**ACOX3 (Acyl-coenzyme A oxidase) in Sus scrofa**

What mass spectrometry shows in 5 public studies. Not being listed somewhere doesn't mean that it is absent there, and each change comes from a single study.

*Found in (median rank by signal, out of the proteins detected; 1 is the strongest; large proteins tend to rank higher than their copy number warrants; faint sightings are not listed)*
anterior pituitary cells: rank 1400 of 6400 (1 study)
endometrium: rank 2800 of 5100 (1 study)
pituitary gland: rank 3500 of 6400 (1 study)
caudate nucleus: rank 3200 of 5100 (1 study)
longissimus dorsi muscle: rank 3500 of 5100 (1 study)

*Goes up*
6 months vs 0 months old, small-body Lijiang pigs, in longissimus dorsi muscle of small-body Lijiang pigs: 1.7-fold (n=3)